Traf6 TNF receptor-associated factor 6 in Rattus norvegicus

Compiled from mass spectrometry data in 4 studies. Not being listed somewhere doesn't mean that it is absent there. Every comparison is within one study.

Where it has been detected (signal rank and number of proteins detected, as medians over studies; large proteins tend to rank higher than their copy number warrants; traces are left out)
• spinal cord — #2700 of 7100 (1 study)
• INS-1E cells — #4100 of 10000 (1 study)
• liver — #3800 of 5900 (2 studies, 2900 to 4700)

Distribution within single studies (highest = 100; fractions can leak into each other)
• fractions of INS-1E cells: cytoplasm 100, whole 71, nucleus 48, membranes 15

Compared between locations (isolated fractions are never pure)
• Rattus norvegicus INS-1E cells; membrane fraction vs total lysate: 5.2-fold lower (n=3)
• Rattus norvegicus INS-1E cells; nucleus vs total lysate: 1.5-fold lower (n=3)